RPL7L1 (Large ribosomal subunit protein uL30) in Sus scrofa

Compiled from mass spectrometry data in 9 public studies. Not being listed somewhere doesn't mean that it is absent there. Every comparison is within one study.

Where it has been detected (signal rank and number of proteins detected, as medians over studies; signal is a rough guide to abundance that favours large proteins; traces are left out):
- WSL cells: no. 1300 of 3000 (1 study)
- pancreatic ductal organoids: no. 2100 of 8300 (1 study)
- longissimus dorsi muscle: no. 2100 of 5100 (1 study)
- cecum: no. 1800 of 3500 (1 study)
- pancreas: no. 3200 of 6500 (2 studies, 2700 to 3800)
- lung: no. 3500 of 6100 (1 study)
- anterior pituitary cells: no. 3800 of 6400 (1 study)
- left atrium: no. 3600 of 5200 (1 study)